Toxoplasma gondii TGGT1_204340 Transmembrane protein

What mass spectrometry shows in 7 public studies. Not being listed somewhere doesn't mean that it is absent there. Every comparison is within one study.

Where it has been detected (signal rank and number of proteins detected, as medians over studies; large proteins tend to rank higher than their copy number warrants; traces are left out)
cultured cells | #550 of 2600 (1 study)
tachyzoites | #820 of 4400 (3 studies, 570 to 1100)

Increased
Toxoplasma gondii infection vs uninfected [cultured human cells]: quantified only in infected (n=6)
iron depletion (deferoxamine) vs control [Toxoplasma gondii GT1 tachyzoites purified from infected human foreskin fibroblast cultures]: 1.7× (n=3)
1% oxygen vs 21% oxygen, in parasites with RNA-binding-deficient TgPRO mutant [Toxoplasma gondii tachyzoites (RH dKU80 background) complemented with TgPRO, grown in human fibroblasts and isolated]: 1.4× (n=3)

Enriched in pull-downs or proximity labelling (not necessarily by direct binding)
HCE1-HA pull-down vs untagged RH control pull-down [anti-HA pull-downs from human foreskin fibroblasts infected with Toxoplasma gondii RH strain]: quantified only in HCE1-HA (n=2)